glnS, Glutamine--tRNA ligase in Pseudomonas aeruginosa

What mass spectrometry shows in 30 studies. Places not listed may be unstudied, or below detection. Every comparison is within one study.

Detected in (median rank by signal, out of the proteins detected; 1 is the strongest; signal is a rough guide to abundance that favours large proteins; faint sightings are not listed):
* cultured cells (Pseudomonas aeruginosa with Pseudomonas phage phiKZ) [#190 of 3000 (2 studies, 180 to 200)]
* cultured cells (Pseudomonas aeruginosa with Pseudomonas phage WCHPA-P1) [#290 of 3400 (1 study)]
* cultured cells [#260 of 2500 (22 studies, middle half 190 to 310)]
* pellicle biofilm [#240 of 1800 (1 study)]
* intracellular in epithelial cells (Pseudomonas aeruginosa with Homo sapiens) [#660 of 4200 (1 study)]

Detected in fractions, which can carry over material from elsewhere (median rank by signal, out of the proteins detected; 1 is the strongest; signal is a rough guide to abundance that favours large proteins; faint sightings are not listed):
* cultured cells, cell surface [#43 of 930 (1 study)]
* cultured cells, soluble fraction [#230 of 2200 (1 study)]
* cultured cells, culture medium [#110 of 520 (2 studies, 110 to 120)]
* cultured cells, membranes [#540 of 3600 (1 study)]

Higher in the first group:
* Pseudomonas aeruginosa UCBPP-PA14 cells in MOPS minimal medium | nutrient-replete growth vs 48 h nitrogen starvation | 1.7x (n=4)

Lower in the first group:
* Pseudomonas aeruginosa clinical isolate LESB58 grown in cation-adjusted Mueller-Hinton broth | carbenicillin (4 h) vs untreated 4 h control | 1.8x (n=4)

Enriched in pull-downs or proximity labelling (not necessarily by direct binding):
* probe-labelled, biotin-enriched proteins from Pseudomonas aeruginosa PAO1 cells | heme probe IW02 vs DMSO | 2.3x (n=4)